== EARLI1, Lipid transfer protein EARLI 1 in Arabidopsis thaliana ==

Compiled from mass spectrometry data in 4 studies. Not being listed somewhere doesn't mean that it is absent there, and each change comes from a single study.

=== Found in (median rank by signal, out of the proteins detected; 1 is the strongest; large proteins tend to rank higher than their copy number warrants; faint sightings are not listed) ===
seedling (Arabidopsis thaliana with Actinacidiphila bryophytorum); #1500 of 2400 (1 study)
seedling (Arabidopsis thaliana with Actinacidiphila cocklensis); #1600 of 2400 (1 study)

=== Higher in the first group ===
cold acclimation vs non-acclimated — apoplastic cell wall-associated proteins extracted with CaCl2 from rosettes of Arabidopsis thaliana accession Col-0 — 5x (n=4)
150 mM NaCl for 2 days vs untreated, in Col-0 — seedlings of Arabidopsis thaliana Col-0 — 2.1x (n=3)

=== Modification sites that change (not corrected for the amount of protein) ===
K160 ubiquitination (K-ε-GG) (Q39176): dexamethasone (10 µM, 6 h, VND7 induction) vs mock, in VND7-VP16-GR line — 10-day-old Arabidopsis thaliana seedlings — 2.7x lower (n=4)